# rpsT – Small ribosomal subunit protein bS20 in Vibrio cholerae

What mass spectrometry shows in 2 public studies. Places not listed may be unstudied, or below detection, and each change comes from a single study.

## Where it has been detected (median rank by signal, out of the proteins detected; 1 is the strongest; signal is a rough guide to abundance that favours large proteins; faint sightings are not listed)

cultured cells; rank 940 of 2200 (1 study)

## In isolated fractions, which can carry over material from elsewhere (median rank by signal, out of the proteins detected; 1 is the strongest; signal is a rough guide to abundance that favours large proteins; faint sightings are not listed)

cultured cells, membranes; rank 480 of 1700 (1 study)

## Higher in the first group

luxO and hapR double knockout vs luxO knockout — Vibrio cholerae cells — 1.5× (n=4)

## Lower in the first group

luxO knockout vs wild type — Vibrio cholerae cells — 1.5× (n=4)